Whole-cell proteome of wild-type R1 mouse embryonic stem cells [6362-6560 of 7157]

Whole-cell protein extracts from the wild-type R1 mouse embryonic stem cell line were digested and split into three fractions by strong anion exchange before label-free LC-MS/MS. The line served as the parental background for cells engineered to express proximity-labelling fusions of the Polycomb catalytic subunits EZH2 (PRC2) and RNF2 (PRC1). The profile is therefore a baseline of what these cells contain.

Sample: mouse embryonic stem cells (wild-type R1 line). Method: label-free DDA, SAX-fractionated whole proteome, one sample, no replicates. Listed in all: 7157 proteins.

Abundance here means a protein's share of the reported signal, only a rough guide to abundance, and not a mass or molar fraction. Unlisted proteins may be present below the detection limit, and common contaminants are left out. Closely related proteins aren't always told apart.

  Elavl3 – ELAV-like protein 3 [Q60900]	2 ppm
  Arl5b – ADP-ribosylation factor-like protein 5B [Q9D4P0]	2 ppm
  Fam234a – Protein FAM234A [Q8C0Z1]	2 ppm
  Dock3 – Dedicator of cytokinesis protein 3 [Q8CIQ7]	2 ppm
  Tbc1d5 – TBC1 domain family member 5 [Q80XQ2]	2 ppm
  Slc33a1 – Acetyl-coenzyme A transporter 1 [Q99J27]	2 ppm
  Ei24 – Etoposide-induced protein 2.4 [Q61070]	2 ppm
  Med13 – Mediator of RNA polymerase II transcription subunit 13 [Q5SWW4]	2 ppm
  Bnip3l – BCL2/adenovirus E1B 19 kDa protein-interacting protein 3-like [Q9Z2F7]	2 ppm
  Ppp1r9a – Protein phosphatase 1, regulatory subunit 9A [Q3UXW4]	2 ppm
  Dtx3l – E3 ubiquitin-protein ligase DTX3L [Q3UIR3]	2 ppm
  Cuedc2 – CUE domain-containing protein 2 [Q9CXX9]	2 ppm
  Porcn – Protein-serine O-palmitoleoyltransferase porcupine [Q9JJJ7]	2 ppm
  Rfwd3 – E3 ubiquitin-protein ligase RFWD3 [Q8CIK8]	2 ppm
  Bicd2 – Protein bicaudal D homolog 2 [Q921C5]	2 ppm
  Retreg1 – Reticulophagy regulator 1 [Q8VE91]	2 ppm
  Creg1 – Protein CREG1 [O88668]	2 ppm
  Hmgcr – 3-hydroxy-3-methylglutaryl-coenzyme A reductase [Q01237]	2 ppm
  Epha4 – Ephrin type-A receptor 4 [Q03137]	2 ppm
  Znf148 – Zinc finger protein 148 [Q61624]	2 ppm
  Commd7 – COMM domain-containing protein 7 [Q8BG94]	2 ppm
  Ghdc – GH3 domain-containing protein [Q99J23]	2 ppm
  Upf3a – UPF3 regulator of nonsense transcripts homolog A (Yeast) [Q3ULJ3]	2 ppm
  Atp11a – Phospholipid-transporting ATPase IH [P98197]	2 ppm
  Zcchc2 – Zinc finger CCHC domain-containing protein 2 [Q69ZB8]	2 ppm
  Mex3c – RNA-binding E3 ubiquitin-protein ligase MEX3C [Q05A36]	2 ppm
  Rnf216 – E3 ubiquitin-protein ligase RNF216 [P58283]	2 ppm
  Nos3 – Nitric oxide synthase 3 [P70313]	2 ppm
  Txndc11 – Thioredoxin domain-containing protein 11 [Q8K2W3]	2 ppm
  Fyco1 – FYVE and coiled-coil domain-containing protein 1 [Q8VDC1]	2 ppm
  Dennd5b – DENN domain-containing protein 5B [A2RSQ0]	2 ppm
  Vcf1 – VCP nuclear cofactor family member 1 [A2A6P4]	2 ppm
  Taok3 – Serine/threonine-protein kinase TAO3 [Q8BYC6]	2 ppm
  Pacc1 – Proton-activated chloride channel [Q9D771]	2 ppm
  Hps3 – BLOC-2 complex member HPS3 [Q91VB4]	2 ppm
  Txnrd2 – Thioredoxin reductase 2, mitochondrial [Q9JLT4]	2 ppm
  Kctd6 – BTB/POZ domain-containing protein KCTD6 [Q8BNL5]	2 ppm
  Nemp1 – Nuclear envelope integral membrane protein 1 [Q6ZQE4]	1.9 ppm
  Bod1 – Biorientation of chromosomes in cell division protein 1 [Q5SQY2]	1.9 ppm
  Pheta1 – Sesquipedalian-1 [Q8BH49]	1.9 ppm
  Zdhhc20 – Palmitoyltransferase ZDHHC20 [Q5Y5T1]	1.9 ppm
  Bltp2 – Bridge-like lipid transfer protein family member 2 [Q5SYL3]	1.9 ppm
  Rpain – RPA-interacting protein [Q9CWY9]	1.9 ppm
  Nsun6 – tRNA (cytosine(72)-C(5))-methyltransferase NSUN6 [Q7TS68]	1.9 ppm
  Dhx34 – Probable ATP-dependent RNA helicase DHX34 [Q9DBV3]	1.9 ppm
  Sfmbt2 – Scm-like with four MBT domains protein 2 [Q5DTW2]	1.9 ppm
  Pigq – Phosphatidylinositol N-acetylglucosaminyltransferase subunit Q [Q9QYT7]	1.9 ppm
  Wrap73 – WD repeat-containing protein WRAP73 [Q9JM98]	1.9 ppm
  Harbi1 – Putative nuclease HARBI1 [Q8BR93]	1.9 ppm
  Cinp – Cyclin-dependent kinase 2-interacting protein [Q9D0V8]	1.9 ppm
  Q922F6 – Uncharacterized protein	1.9 ppm
  Camkmt – Calmodulin-lysine N-methyltransferase [Q3U2J5]	1.9 ppm
  Bcar3 – Breast cancer anti-estrogen resistance protein 3 homolog [Q9QZK2]	1.9 ppm
  Slc31a1 – High affinity copper uptake protein 1 [Q8K211]	1.9 ppm
  Bcl2l1 – Bcl-2-like protein 1 [Q64373]	1.9 ppm
  Zfp980 – OTTMUSG00000011070 protein [Q4VA13]	1.9 ppm
  Usp6nl – USP6 N-terminal-like protein [Q80XC3]	1.9 ppm
  Tada2b – Transcriptional adapter [D3Z4Z0]	1.9 ppm
  Kctd20 – BTB/POZ domain-containing protein KCTD20 [Q8CDD8]	1.9 ppm
  Q9D9H8 – Mitochondrial protein C2orf69 homolog	1.9 ppm
  Pcdhgb6 – Protocadherin gamma B6 [Q91XX4]	1.9 ppm
  Rasa2 – Ras GTPase-activating protein 2 [P58069]	1.9 ppm
  Exoc6 – Exocyst complex component 6 [Q8R313]	1.9 ppm
  Nat9 – Alpha/beta-tubulin-N-acetyltransferase 9 [Q3UG98]	1.9 ppm
  B9d1 – B9 domain-containing protein 1 [Q9R1S0]	1.9 ppm
  Mboat2 – Membrane-bound glycerophospholipid O-acyltransferase 2 [Q8R3I2]	1.9 ppm
  Lrrc41 – Leucine-rich repeat-containing protein 41 [Q8K1C9]	1.9 ppm
  Pip5k1a – Phosphatidylinositol 4-phosphate 5-kinase type-1 alpha [P70182]	1.9 ppm
  Ccdc28a – Coiled-coil domain containing 28A [Q3UFK1]	1.9 ppm
  Klf13 – Krueppel-like factor 13 [Q9JJZ6]	1.9 ppm
  Znf385a – Zinc finger protein 385A [Q8VD12]	1.9 ppm
  Serf2/Serf1 – Small EDRK-rich factor 2 [P84102]	1.9 ppm
  Bad – Bcl2-associated agonist of cell death [Q61337]	1.9 ppm
  Bcl2l14 – Apoptosis facilitator Bcl-2-like protein 14 [Q9CPT0]	1.9 ppm
  Ints6l – Integrator complex subunit 6-like [Q8BND4]	1.9 ppm
  Plekhg3 – Pleckstrin homology domain-containing family G member 3 [Q4VAC9]	1.9 ppm
  Zfp715 – Zfp715 protein [Q8CGG0]	1.9 ppm
  R3hdm2 – R3H domain-containing protein 2 [Q80TM6]	1.9 ppm
  Chkb – Choline/ethanolamine kinase [O55229]	1.9 ppm
  Cspp1 – Centrosome and spindle pole associated protein 1 [B2RX88]	1.9 ppm
  Senp2 – Sentrin-specific protease 2 [Q91ZX6]	1.9 ppm
  Mtfmt – Methionyl-tRNA formyltransferase, mitochondrial [Q9D799]	1.9 ppm
  Fan1 – Fanconi-associated nuclease 1 [Q69ZT1]	1.9 ppm
  Ppip5k1 – Inositol hexakisphosphate and diphosphoinositol-pentakisphosphate kinase 1 [A2ARP1]	1.9 ppm
  Pank1 – Pantothenate kinase 1 [Q8K4K6]	1.9 ppm
  Brf2 – Transcription factor IIIB 50 kDa subunit [Q3UAW9]	1.9 ppm
  Nadsyn1 – Glutamine-dependent NAD(+) synthetase [Q711T7]	1.8 ppm
  rp9 – Retinitis pigmentosa 9 protein homolog [P97762]	1.8 ppm
  mKIAA1381 – Conserved oligomeric Golgi complex subunit 1 [Q5DTY3]	1.8 ppm
  Trmo – tRNA (adenine(37)-N6)-methyltransferase [Q562D6]	1.8 ppm
  Trim44 – Tripartite motif-containing protein 44 [Q9QXA7]	1.8 ppm
  Dip2c – Dip2c protein [B7ZMZ7]	1.8 ppm
  Abl1 – Tyrosine-protein kinase ABL1 [P00520]	1.8 ppm
  Trabd – TraB domain-containing protein [Q99JY4]	1.8 ppm
  Mtcl2 – Microtubule cross-linking factor 2 [E1U8D0]	1.8 ppm
  Lman2l – VIP36-like protein [P59481]	1.8 ppm
  Polm – DNA-directed DNA/RNA polymerase mu [Q9JIW4]	1.8 ppm
  Zmym6 – Zinc finger, MYM-type 6 [A2A7U2]	1.8 ppm
  Ppp1r15b – Protein phosphatase 1 regulatory subunit 15B [Q8BFW3]	1.8 ppm
  Dop1a – Protein DOP1A [Q8BL99]	1.8 ppm
  Rassf7 – Ras association domain-containing protein 7 [Q9DD19]	1.8 ppm
  Pacs2 – Phosphofurin acidic cluster sorting protein 2 [Q3V3Q7]	1.8 ppm
  Kat5 – Histone acetyltransferase KAT5 [Q8CHK4]	1.8 ppm
  Gcnt2 – N-acetyllactosaminide beta-1,6-N-acetylglucosaminyl-transferase [P97402]	1.8 ppm
  Spn – Leukosialin [P15702]	1.8 ppm
  Zfp407 – Zinc finger protein 407 [G3UVV3]	1.8 ppm
  Id1 – DNA-binding protein inhibitor ID-1 [P20067]	1.8 ppm
  Mettl8 – tRNA N(3)-cytidine methyltransferase METTL8, mitochondrial [A2AUU0]	1.8 ppm
  Gm11214 [V9GX06]	1.8 ppm
  Patj – InaD-like protein [Q63ZW7]	1.8 ppm
  Hps5 – BLOC-2 complex member HPS5 [P59438]	1.8 ppm
  Znf574 – Zinc finger protein 574 [Q8BY46]	1.8 ppm
  Tgfb1 – Transforming growth factor beta-1 proprotein [P04202]	1.8 ppm
  Kctd15 – BTB/POZ domain-containing protein KCTD15 [Q8K0E1]	1.8 ppm
  Gpc3 – Glypican-3 [Q8CFZ4]	1.8 ppm
  Znf496 – Zinc finger protein 496 [Q5SXI5]	1.8 ppm
  Nprl3 – GATOR1 complex protein NPRL3 [Q8VIJ8]	1.8 ppm
  Dph3 – Diphthamide biosynthesis protein 3 [Q8K0W9]	1.8 ppm
  F630007L15Rik – Envelope protein [Q3U4K5]	1.8 ppm
  Gas2l3 – GAS2-like protein 3 [Q3UWW6]	1.8 ppm
  Lck – Proto-oncogene tyrosine-protein kinase LCK [P06240]	1.8 ppm
  Tmem50a – Transmembrane protein 50A [Q9CXL1]	1.8 ppm
  Sapcd2 – Suppressor APC domain-containing protein 2 [Q9D818]	1.8 ppm
  Bloc1s3 – Biogenesis of lysosome-related organelles complex 1 subunit 3 [Q5U5M8]	1.8 ppm
  Neil2 – Endonuclease 8-like 2 [Q6R2P8]	1.8 ppm
  Cep70 – Centrosomal protein of 70 kDa [Q6IQY5]	1.8 ppm
  Ptprs – Receptor-type tyrosine-protein phosphatase S [B0V2N1]	1.8 ppm
  Tbc1d14 – TBC1 domain family member 14 [Q8CGA2]	1.8 ppm
  Cxxc5 – CXXC-type zinc finger protein 5 [Q91WA4]	1.8 ppm
  Smpd1 – Sphingomyelin phosphodiesterase [Q04519]	1.8 ppm
  Tex13d – TEX13 family member D [A0A0G2JGA3]	1.8 ppm
  Akap11 – A kinase anchor protein 11 [E9Q777]	1.8 ppm
  Map3k1 – Mitogen-activated protein kinase kinase kinase 1 [P53349]	1.8 ppm
  Ica1 – Islet cell autoantigen 1 [P97411]	1.8 ppm
  Slc25a38 – Mitochondrial glycine transporter [Q91XD8]	1.8 ppm
  Cnep1r1 – Nuclear envelope phosphatase-regulatory subunit 1 [Q3UJ81]	1.7 ppm
  Pibf1 – Progesterone immunomodulatory binding factor 1 [E9Q6K3]	1.7 ppm
  Bnc2 – Zinc finger protein basonuclin-2 [Q8BMQ3]	1.7 ppm
  Cln6 – Ceroid-lipofuscinosis, neuronal 6 [Q3U466]	1.7 ppm
  Casp9 – Caspase-9 [Q8C3Q9]	1.7 ppm
  Mbip – MAP3K12-binding inhibitory protein 1 [Q99LQ1]	1.7 ppm
  Ccdc61 – Centrosomal protein CCDC61 [Q3UJV1]	1.7 ppm
  Foxo3 – Forkhead box protein O3 [Q9WVH4]	1.7 ppm
  Ubl3 – Ubiquitin-like protein 3 [Q9Z2M6]	1.7 ppm
  Traip – E3 ubiquitin-protein ligase TRAIP [Q8VIG6]	1.7 ppm
  Arhgdib – Rho GDP-dissociation inhibitor 2 [Q61599]	1.7 ppm
  Trim3 – Tripartite motif-containing protein 3 [Q9R1R2]	1.7 ppm
  Cptp – Ceramide-1-phosphate transfer protein [Q8BS40]	1.7 ppm
  Snx24 – Sorting nexin-24 [Q9CRB0]	1.7 ppm
  Snx7 – Sorting nexin 7 [F8WI30]	1.7 ppm
  Mttp – Microsomal triglyceride transfer protein large subunit [O08601]	1.7 ppm
  Tpgs1 – Tubulin polyglutamylase complex subunit 1 [Q99MS8]	1.7 ppm
  Airim – AFG2-interacting ribosome maturation factor [Q499E6]	1.7 ppm
  Mlxip – MLX-interacting protein [Q2VPU4]	1.7 ppm
  Kif5a – Kinesin heavy chain isoform 5A [P33175]	1.7 ppm
  Atp6v0a4 – V-type proton ATPase 116 kDa subunit a 4 [Q920R6]	1.7 ppm
  Znf22 – Zinc finger protein 22 [Q9ERU3]	1.7 ppm
  Fam117b – Protein FAM117B [Q3U3E2]	1.7 ppm
  Itm2c – Integral membrane protein 2C [Q91VK4]	1.7 ppm
  Cyld – Ubiquitin carboxyl-terminal hydrolase CYLD [Q80TQ2]	1.7 ppm
  Apbb1 – Amyloid beta precursor protein binding family B member 1 [Q9QXJ1]	1.7 ppm
  Dnm3 – Dynamin-3 [Q8BZ98]	1.7 ppm
  Os9 – Protein OS-9 [Q8K2C7]	1.7 ppm
  Cluap1 – Clusterin-associated protein 1 [Q8R3P7]	1.7 ppm
  Hace1 – E3 ubiquitin-protein ligase HACE1 [Q3U0D9]	1.7 ppm
  Tmem237 – Transmembrane protein 237 [Q3V0J1]	1.7 ppm
  Neu3 – Sialidase-3 [Q9JMH7]	1.7 ppm
  Nfe2l1 – Endoplasmic reticulum membrane sensor NFE2L1 [Q61985]	1.7 ppm
  Pdcd2l – Programmed cell death protein 2-like [Q8C5N5]	1.7 ppm
  Adat3 – Probable inactive tRNA-specific adenosine deaminase-like protein 3 [Q6PAT0]	1.7 ppm
  Ano10 – Anoctamin-10 [Q8BH79]	1.7 ppm
  Wdr91 – WD repeat-containing protein 91 [Q7TMQ7]	1.7 ppm
  Gnao1 – Guanine nucleotide-binding protein G(o) subunit alpha [P18872]	1.7 ppm
  Ero1b – ERO1-like protein beta [Q8R2E9]	1.7 ppm
  Rce1 – CAAX prenyl protease 2 [P57791]	1.7 ppm
  Fzr1 – Fizzy-related protein homolog [Q9R1K5]	1.7 ppm
  Zfp978 – Zinc finger protein 978 [A2A7I1]	1.7 ppm
  Cmtr2 – Cap-specific mRNA (nucleoside-2'-O-)-methyltransferase 2 [Q8BWQ4]	1.7 ppm
  Mis18a – Protein Mis18-alpha [Q9CZJ6]	1.7 ppm
  Gm20939 – Zinc finger protein 431-like [Q6NS70]	1.7 ppm
  Lin9 – Protein lin-9 homolog [Q8C735]	1.7 ppm
  Camk1d – Calcium/calmodulin-dependent protein kinase type 1D [Q8BW96]	1.7 ppm
  Mks1 – Tectonic-like complex member MKS1 [Q5SW45]	1.7 ppm
  Ccdc174 – Coiled-coil domain-containing protein 174 [Q3U155]	1.7 ppm
  Arhgap10 – Rho GTPase-activating protein 10 [Q6Y5D8]	1.7 ppm
  P33monox – Putative monooxygenase p33MONOX [Q9DBN4]	1.7 ppm
  Ripk3 – Receptor-interacting serine/threonine-protein kinase 3 [Q9QZL0]	1.7 ppm
  Tepsin – AP-4 complex accessory subunit Tepsin [Q3U3N6]	1.7 ppm
  1110059E24Rik – Uncharacterized protein C9orf85 homolog [Q9CQ90]	1.7 ppm
  Zfp7 – Zinc finger protein 7 [Q3TFZ4]	1.7 ppm
  Mllt1 – Btk-PH-domain binding protein [Q9ERL0]	1.7 ppm
  Rogdi – Protein rogdi homolog [Q3TDK6]	1.7 ppm
  Irf6 – Interferon regulatory factor 6 [P97431]	1.7 ppm
  Prkar2b – cAMP-dependent protein kinase type II-beta regulatory subunit [P31324]	1.7 ppm
  Tiam1 – Rho guanine nucleotide exchange factor TIAM1 [Q60610]	1.7 ppm
  Slc1a3 – Excitatory amino acid transporter 1 [P56564]	1.7 ppm
  Slc6a6 – Sodium- and chloride-dependent taurine transporter [O35316]	1.7 ppm
  Gpalpp1 – GPALPP motifs-containing protein 1 [Q69ZC8]	1.7 ppm
  Tmed8 – Protein TMED8 [Q3UHI4]	1.7 ppm